**Mus musculus Rab7 (Ras-related protein Rab-7a)**

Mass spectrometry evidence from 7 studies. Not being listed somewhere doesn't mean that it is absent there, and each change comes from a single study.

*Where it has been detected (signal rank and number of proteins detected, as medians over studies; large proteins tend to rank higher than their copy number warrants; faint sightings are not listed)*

AML12 cells; #260 of 4100 (1 study)
Hepa 1-6 cells; #380 of 4500 (1 study)
ML-1 cells; #720 of 7000 (1 study)
B cells; #960 of 7500 (1 study)
muscle; #900 of 3500 (1 study)
tendon; #890 of 2300 (1 study)

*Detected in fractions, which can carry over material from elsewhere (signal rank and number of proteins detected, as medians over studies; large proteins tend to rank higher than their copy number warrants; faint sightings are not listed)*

MH-S cells, extracellular vesicles; #190 of 4300 (1 study)